**Acetate-evolved versus parental genome-reduced Pseudomonas putida KT2440: proteome on 100 mM acetate (1 to 185 of 370)**

A genome-reduced Pseudomonas putida KT2440 strain (SEM1.4) was subjected to adaptive laboratory evolution under acetate stress. An acetate-tolerant clone was then compared with its parent, with both grown in minimal medium containing 100 mM acetate to mid-exponential phase. The evolved clone carries point mutations in gacA, the response regulator of the GacS/GacA global regulatory system, and in the fatty-acid synthesis gene fabB.

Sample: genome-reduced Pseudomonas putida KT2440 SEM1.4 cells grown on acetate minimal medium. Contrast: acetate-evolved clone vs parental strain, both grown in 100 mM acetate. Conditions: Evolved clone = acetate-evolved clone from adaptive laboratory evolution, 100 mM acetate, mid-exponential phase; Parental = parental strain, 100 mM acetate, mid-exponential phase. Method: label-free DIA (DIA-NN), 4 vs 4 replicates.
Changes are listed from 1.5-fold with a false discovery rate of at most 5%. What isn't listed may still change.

Of 1446 proteins compared, 86 were higher and 284 lower in “Evolved clone” than in “Parental”.

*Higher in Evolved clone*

| Gene | Protein id | Description | Factor | Consistent replicates |
| --- | --- | --- | --- | --- |
| fumC-1 | Q88PA6 | Fumarate hydratase class II | 32-fold | 4/4 |
| PP_3179 | Q88I23 | Transcriptional regulator, LysR family | 20-fold | 4/4 |
| PP_4220 | Q88F78 | Non-ribosomal peptide synthetase domain protein, putative | 16-fold | 4/4 |
| PP_4223 | Q88F75 | Diaminobutyrate-2-oxoglutarate transaminase | 11-fold | 4/4 |
| PP_4421 | Q88EN3 | Aminotransferase, class III | 10-fold | 4/4 |
| PP_4849 | Q88DH6 | DnaK protein, putative | 8.3-fold | 4/4 |
| pvdE | Q88F82 | Pyoverdine ABC export system, permease/ATP-binding protein | 7.4-fold | 4/4 |
| aroF-2 | Q88IB9 | Phospho-2-dehydro-3-deoxyheptonate aldolase | 6.6-fold | 4/4 |
| PP_3797 | Q88GC7 | Peptidase | 6.5-fold | 4/4 |
| PP_4804 | Q88DM1 | Lipoprotein, rare lipoprotein A family | 6.4-fold | 4/4 |
| dut | Q88C95 | Deoxyuridine 5'-triphosphate nucleotidohydrolase | 5.4-fold | 4/4 |
| PP_0154 | Q88RH5 | Acetyl-CoA hydrolase/transferase family protein | 4.5-fold | 4/4 |
| PP_2632 | Q88JL7 | Endoglucanase | 4.4-fold | 2/2 |
| PP_2936 | Q88IR3 | ABC transporter, ATP-binding protein | 3.7-fold | 4/4 |
| PP_0566 | Q88QC8 | Translation initiation factor SUI1 | 3.6-fold | 4/4 |
| mmsA-1 | Q88Q97 | Methylmalonate-semialdehyde dehydrogenase | 3.5-fold | 4/4 |
| hisF | Q88R41 | Imidazole glycerol phosphate synthase subunit HisF | 3.4-fold | 4/4 |
| PP_3148 | Q88CJ7 | Glutamine synthetase, putative | 3.1-fold | 4/4 |
| PP_0673 | Q88Q25 | Uncharacterized protein | 3.1-fold | 4/4 |
| sucC | Q88FB2 | Succinate--CoA ligase [ADP-forming] subunit beta | 3-fold | 4/4 |
| PP_3798 | Q88GC6 | Thiamine pyrophosphate-binding protein | 2.9-fold | 4/4 |
| sucD | Q88FB3 | Succinyl-CoA ligase | 2.9-fold | 4/4 |
| fpvA | Q88F81 | Outer membrane ferripyoverdine receptor | 2.8-fold | 4/4 |
| waaG | Q88QZ1 | Lipopolysaccharide core biosynthesis protein WaaG | 2.8-fold | 4/4 |
| PP_4985 | Q88D43 | Ribosomal RNA small subunit methyltransferase E | 2.8-fold | 3/3 |
| PP_1264 | Q88NE8 | Fusaric acid resistance protein, putative | 2.7-fold | 4/4 |
| PP_0318 | Q88R16 | DUF904 domain-containing protein | 2.7-fold | 4/4 |
| cumA | Q88P19 | Multicopper oxidase | 2.6-fold | 4/4 |
| mutL | Q88DD1 | DNA mismatch repair protein MutL | 2.6-fold | 4/4 |
| PP_3497 | Q88H64 | Peptidase, U32 family | 2.6-fold | 4/4 |
| ndh | Q88Q70 | NADH dehydrogenase | 2.4-fold | 4/4 |
| PP_2474 | Q88K19 | Glutathione S-transferase family protein | 2.3-fold | 4/4 |
| exbB | Q88C77 | Ferric siderophore transport system protein ExbB | 2.3-fold | 4/4 |
| PP_0596 | Q88Q98 | Beta-alanine--pyruvate transaminase | 2.3-fold | 4/4 |
| PP_1078 | Q88NX5 | ABC transporter, ATP-binding protein, putative | 2.3-fold | 4/4 |
| PP_1992 | Q88LE2 | Semialdehyde dehydrogenase family protein | 2.3-fold | 4/4 |
| PP_3802 | Q88GC2 | Cation ABC transporter, ATP-binding protein, putative | 2.2-fold | 4/4 |
| PP_2476 | Q88K17 | Alcohol dehydrogenase, zinc-containing | 2.2-fold | 4/4 |
| waaP | Q88QZ0 | Lipopolysaccharide core heptose(I) kinase | 2.2-fold | 4/4 |
| rnt | Q88NW8 | Ribonuclease T | 2.2-fold | 4/4 |
| PP_5340 | Q88C43 | Acetylpolyamine aminohydrolase | 2.2-fold | 4/4 |
| prfC | Q88PH8 | Peptide chain release factor 3 | 2.2-fold | 4/4 |
| hrpA | Q88EC0 | ATP-dependent helicase HrpA | 2.2-fold | 4/4 |
| ttcA | Q88MD2 | tRNA-cytidine(32) 2-sulfurtransferase | 2.2-fold | 4/4 |
| ydiJ | Q88EH0 | D-2-hydroxyglutarate dehydrogenase | 2-fold | 4/4 |
| PP_4562 | Q88EA4 | Uncharacterized protein | 2-fold | 4/4 |
| ilvA-2 | Q88CN1 | L-threonine dehydratase | 1.9-fold | 4/4 |
| thiI | Q88CY4 | tRNA sulfurtransferase | 1.9-fold | 4/4 |
| PP_1373 | Q88N43 | Low-affinity inorganic phosphate transporter | 1.9-fold | 4/4 |
| opgG | Q88D03 | Glucans biosynthesis protein G | 1.8-fold | 4/4 |
| PP_1742 | Q88M33 | DUF485 domain-containing protein | 1.8-fold | 4/4 |
| PP_5353 | Q88C30 | Tim44-like domain-containing protein | 1.8-fold | 4/4 |
| PP_4594 | Q88E72 | Cystathionine gamma-synthase, putative | 1.8-fold | 4/4 |
| folD2 | Q88KM5 | Bifunctional protein FolD 2 | 1.8-fold | 4/4 |
| exbD | Q88C76 | Ferric siderophore transport system, inner membrane protein ExbD | 1.8-fold | 4/4 |
| PP_0269 | Q88R65 | Glutamate synthase, large subunit, putative | 1.8-fold | 4/4 |
| PP_4766 | Q88DQ7 | ATP-dependent RNA helicase, DEAD box family | 1.8-fold | 4/4 |
| PP_1389 | Q88N27 | Oxaloacetate decarboxylase | 1.8-fold | 4/4 |
| fmt | Q88RR2 | Methionyl-tRNA formyltransferase | 1.7-fold | 4/4 |
| gcvP1 | Q88P65 | Glycine dehydrogenase (decarboxylating) 1 | 1.7-fold | 4/4 |
| PP_0864 | Q88PI6 | Ornithine decarboxylase, putative | 1.7-fold | 4/4 |
| PP_0817 | Q88PN2 | Aminotransferase, class I | 1.7-fold | 4/4 |
| trhO | Q88M17 | tRNA uridine(34) hydroxylase | 1.7-fold | 4/4 |
| tyrS | Q88QQ2 | Tyrosine--tRNA ligase | 1.7-fold | 4/4 |
| purF | Q88LD5 | Amidophosphoribosyltransferase | 1.6-fold | 4/4 |
| purB | Q88FR7 | Adenylosuccinate lyase | 1.6-fold | 4/4 |
| cysD | Q88NA9 | Sulfate adenylyltransferase subunit 2 | 1.6-fold | 4/4 |
| ubiD | Q88CG8 | 3-octaprenyl-4-hydroxybenzoate carboxy-lyase | 1.6-fold | 4/4 |

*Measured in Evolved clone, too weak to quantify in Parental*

| Gene | Protein id | Protein | Replicates detected |
| --- | --- | --- | --- |
| PP_0861 | Q88PI9 | Outer membrane ferric siderophore receptor | 4/4 |
| ppsD | Q88F79 | Non-ribosomal siderophore peptide synthetase | 4/4 |
| PP_0371 | Q88QW3 | Transcriptional regulator, LysR family | 4/4 |
| metN1 | Q88RL5 | Methionine import ATP-binding protein MetN 1 | 4/4 |

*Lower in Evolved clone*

| Gene name | Protein id | Description | Factor | Consistent replicates |
| --- | --- | --- | --- | --- |
| PP_0570 | Q88QC4 | Extracellular protein, putative | 270-fold | 2/2 |
| PP_3099 | Q88IA0 | Uricase/urate oxidase | 210-fold | 4/4 |
| PP_4448 | Q88EL4 | Helicase HerA central domain-containing protein | 120-fold | 4/4 |
| selA | Q88QJ8 | L-seryl-tRNA(Sec) selenium transferase | 65-fold | 2/2 |
| PP_3093 | Q88IA6 | Type VI secretion system baseplate subunit TssK | 62-fold | 3/3 |
| PP_0765 | Q88PT3 | Adhesin | 62-fold | 4/4 |
| PP_3761 | Q88GG3 | Sensor histidine kinase/response regulator | 57-fold | 2/2 |
| glgX | Q88FN4 | Glycogen operon protein GlgX homolog | 54-fold | 2/2 |
| metY | Q88JW9 | O-acetylhomoserine sulfhydrylase | 52-fold | 4/4 |
| PP_3095 | Q88IA4 | Chaperone-associated ATPase, putative | 51-fold | 4/4 |
| cspD | Q88FS3 | Cold-shock protein CspD | 38-fold | 2/2 |
| fadD2 | Q88EB6 | Long-chain-fatty-acid--CoA ligase | 26-fold | 2/2 |
| PP_1791 | Q88LY5 | Aldolase/synthase, putative | 22-fold | 4/4 |
| PP_3491 | Q88H70 | Enoly-coenzyme A hydratase/isomerase family protein | 22-fold | 3/3 |
| PP_0227 | Q88RA6 | Cysteine ABC transporter, periplasmic cysteine-binding protein, putative | 21-fold | 3/3 |
| PP_4923 | Q88DA4 | Outer membrane efflux protein | 18-fold | 2/2 |
| PP_3988 | Q88FU4 | ATP-binding protein | 18-fold | 4/4 |
| PP_4054 | Q88FN5 | DUF2934 domain-containing protein | 18-fold | 3/3 |
| PP_2422 | Q88K69 | Alkyl hydroperoxide reductase AhpD | 17-fold | 2/2 |
| PP_0766 | Q88PT2 | DUF1329 domain-containing protein | 15-fold | 4/4 |
| hisA | Q88R42 | 1-(5-phosphoribosyl)-5-[(5-phosphoribosylamino)methylideneamino] imidazole-4-carboxamide isomerase | 15-fold | 3/3 |
| PP_1816 | Q88LW1 | Alcohol dehydrogenase, zinc-containing | 15-fold | 2/2 |
| PP_1893 | Q88LN6 | Acyl-CoA dehydrogenase, putative | 14-fold | 4/4 |
| braC | Q88NR4 | Branched-chain amino acid ABC transporter, periplasmic amino acid-binding protein | 14-fold | 3/3 |
| algC | Q88C93 | Phosphomannomutase/phosphoglucomutase | 13-fold | 4/4 |
| PP_5206 | Q88CH5 | Membrane fusion protein | 13-fold | 3/3 |
| PP_3742 | Q88GI1 | Glutathione S-transferase family protein | 12-fold | 2/2 |
| PP_0258 | Q88R76 | LysM domain protein | 12-fold | 4/4 |
| PP_4704 | Q88DW4 | DUF748 domain-containing protein | 12-fold | 3/3 |
| PP_1230 | Q88NH9 | DUF945 domain-containing protein | 12-fold | 4/4 |
| minE | Q88M43 | Cell division topological specificity factor | 11-fold | 4/4 |
| PP_3107 | Q88I92 | DUF1795 domain-containing protein | 11-fold | 2/2 |
| pet18 | Q88I17 | Aminopyrimidine aminohydrolase | 9.2-fold | 3/3 |
| PP_5365 | Q88C18 | Cyclopropane-fatty-acyl-phospholipid synthase, putative | 9.1-fold | 4/4 |
| rmlC | Q88LZ4 | dTDP-4-dehydrorhamnose 3,5-epimerase | 8.5-fold | 2/2 |
| fabD | Q88LL7 | Malonyl CoA-acyl carrier protein transacylase | 8.3-fold | 4/4 |
| PP_0397 | Q88QU0 | Protein kinase | 8-fold | 4/4 |
| PP_0165 | Q88RG5 | GGDEF domain protein | 7.9-fold | 4/4 |
| PP_0357 | Q88QX7 | ACT domain protein | 7.8-fold | 2/2 |
| PP_3106 | Q88I93 | Uncharacterized protein | 7.8-fold | 4/4 |
| acnA | Q88L24 | Aconitate hydratase | 7.8-fold | 4/4 |
| PP_0428 | Q88QR0 | HIT family protein | 7.8-fold | 2/2 |
| PP_4554 | Q88EB2 | Activator of Hsp90 ATPase homologue 1/2-like C-terminal domain-containing protein | 7.5-fold | 3/3 |
| mqo3/mqo2 | Q88IS4 | Probable malate:quinone oxidoreductase 3 | 7.4-fold | 2/2 |
| greA | Q88DU7 | Transcription elongation factor GreA | 7.2-fold | 4/4 |
| PP_1786 | Q88LZ0 | Glycosyl transferase, putative | 7.2-fold | 4/4 |
| PP_2550 | Q88JU7 | Probable transcriptional regulatory protein PP_2550 | 7.1-fold | 2/2 |
| lipB | Q88DM4 | Octanoyltransferase | 7.1-fold | 2/2 |
| PP_2424 | Q88K67 | RNA 2',3'-cyclic phosphodiesterase | 7-fold | 2/2 |
| PP_1792 | Q88LY4 | Glycosyl transferase, group 2 family protein | 7-fold | 3/3 |
| prpD | Q88KF2 | 2-methylcitrate dehydratase | 7-fold | 3/3 |
| ppnP | Q88F51 | Pyrimidine/purine nucleoside phosphorylase | 6.8-fold | 4/4 |
| rmlA | Q88LZ3 | Glucose-1-phosphate thymidylyltransferase | 6.7-fold | 4/4 |
| ohr | Q88LR9 | Organic hydroperoxide resistance protein | 6.6-fold | 4/4 |
| pilH | Q88D37 | Type IV pili response regulator PilH | 6.4-fold | 2/2 |
| PP_0396 | P59351 | UPF0229 protein PP_0396 | 6.2-fold | 4/4 |
| PP_5182 | Q88CJ8 | Aminotransferase, class III | 6.2-fold | 4/4 |
| cmk | Q88M04 | Cytidylate kinase | 6-fold | 3/3 |
| PP_4065 | Q88FM4 | 3-methylcrotonyl-CoA carboxylase, beta subunit, putative | 6-fold | 2/2 |
| tolC | Q88EE6 | Agglutination protein | 5.9-fold | 4/4 |
| hupB | Q88KI7 | DNA-binding protein HU-beta | 5.8-fold | 4/4 |
| PP_1314 | Q88N98 | Oxidoreductase, aldo/keto reductase family | 5.7-fold | 4/4 |
| PP_0127 | Q88RK2 | Thiol:disulfide interchange protein | 5.7-fold | 3/3 |
| icd | Q88FS2 | Isocitrate dehydrogenase | 5.7-fold | 4/4 |
| trpC | Q88QR6 | Indole-3-glycerol phosphate synthase | 5.6-fold | 3/3 |
| glgP | Q88CY8 | Alpha-1,4 glucan phosphorylase | 5.6-fold | 4/4 |
| PP_2132 | Q88L05 | Universal stress protein | 5.5-fold | 4/4 |
| glpK | Q88NX8 | Glycerol kinase | 5.5-fold | 4/4 |
| PP_0581 | Q88QB3 | 3-oxoacyl-(Acyl-carrier-protein) reductase | 5.5-fold | 3/3 |

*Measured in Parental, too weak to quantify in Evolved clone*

| Gene name | Accession | Name | Replicates detected |
| --- | --- | --- | --- |
| PP_3091 | Q88IA8 | ImcF-like family protein | 4/4 |
| proC-1 | Q88GE6 | Pyrroline-5-carboxylate reductase | 4/4 |
| PP_3775 | Q88GE9 | Sarcosine oxidase, putative | 4/4 |
| PP_1661 | Q88MB3 | Dehydrogenase subunit, putative | 4/4 |
| PP_3090 | Q88IA9 | OmpA domain protein | 4/4 |
| PP_3088 | Q88IB1 | ImpA N-terminal domain-containing protein | 4/4 |
| PP_3777 | Q88GE7 | Methyltransferase domain-containing protein | 4/4 |
| PP_3094 | Q88IA5 | Type VI secretion system lipoprotein TssJ | 4/4 |
| PP_1246 | Q88NG3 | Conserved domain protein | 4/4 |
| PP_1659 | Q88MB5 | Cytochrome C | 4/4 |
| PP_5395 | Q88BY9 | N(4)-bis(aminopropyl)spermidine synthase C-terminal domain-containing protein | 4/4 |
| PP_3784 | Q88GE0 | Conserved domain protein | 4/4 |
| PP_3781 | Q88GE3 | Oxygen-independent Coproporphyrinogen III oxidase family protein | 4/4 |
| PP_3097 | Q88IA2 | Type VI secretion system baseplate subunit TssF | 4/4 |
| PP_4834 | Q88DJ1 | SPFH domain/Band 7 family protein | 4/4 |
| PP_3611 | Q88GV6 | Uncharacterized protein | 4/4 |
| PP_1245 | Q88NG4 | SH3b domain-containing protein | 4/4 |
| PP_1795 | Q88LY1 | Uncharacterized protein | 4/4 |
| glgB | Q88FN1 | 1,4-alpha-glucan branching enzyme GlgB | 4/4 |
| PP_4669 | Q88DZ9 | OmpA family protein | 4/4 |
| PP_3786 | Q88GD8 | Aminotransferase | 4/4 |
| PP_1502 | Q88MR7 | OmpA family protein | 4/4 |
| malQ | Q88FN7 | 4-alpha-glucanotransferase | 4/4 |
| PP_3638 | Q88GT0 | Acyl-CoA dehydrogenase, putative | 4/4 |
| PP_2536 | Q88JW1 | Glutathione S-transferase family protein | 4/4 |
| glpE | Q88QT9 | Thiosulfate sulfurtransferase GlpE | 4/4 |
| PP_0824 | Q88PM6 | Phosphate ABC transporter, periplasmic phosphate-binding protein, putative | 4/4 |
| PP_2007 | Q88LC8 | P-47-related protein | 4/4 |
| PP_1726 | Q88M48 | ABC transporter, periplasmic binding protein | 4/4 |
| eco | Q88IC7 | Ecotin | 4/4 |
| PP_4053 | Q88FN6 | Glycosyl hydrolase, putative | 4/4 |
| glgA | Q88FN9 | Glycogen synthase | 4/4 |
| PP_1790 | Q88LY6 | Acylneuraminate cytidylyltransferase, putative | 4/4 |
| PP_3680 | Q88GP0 | OLD protein-like TOPRIM domain-containing protein | 4/4 |
| PP_4939 | Q88D88 | Glycosyltransferase family 2 protein | 4/4 |
| rnk | Q88CF8 | Nucleoside diphosphate kinase regulator | 4/4 |
| PP_3087 | Q88IB2 | Excinuclease ABC, A subunit, putative | 4/4 |
| PP_1793 | Q88LY3 | Glycosyl transferase, group 2 family protein | 4/4 |
| PP_2853 | Q88IZ6 | Transporter | 4/4 |
| PP_0203 | Q88RC9 | Tabtoxinine-beta-lactam limiting dipeptidase, putative | 4/4 |
| PP_3785 | Q88GD9 | Uncharacterized protein | 4/4 |
| PP_3788 | Q88GD6 | Non-ribosomal peptide synthetase, putative | 4/4 |
| PP_1660 | Q88MB4 | Sorbitol dehydrogenase | 4/4 |
| PP_3127 | Q88I74 | Exopolysaccharide transport protein, putative | 4/4 |

Type VI secretion system proteins from the PP_3088–PP_3100 cluster fall steeply or are not detected in the evolved clone. Proteins for the siderophore pyoverdine rise, among them pvdE, the ferripyoverdine receptor FpvA, PP_4220 and the diaminobutyrate transaminase PP_4223. A clone from a laboratory evolution can carry further mutations besides the two named, so not every change need follow from gacA or fabB.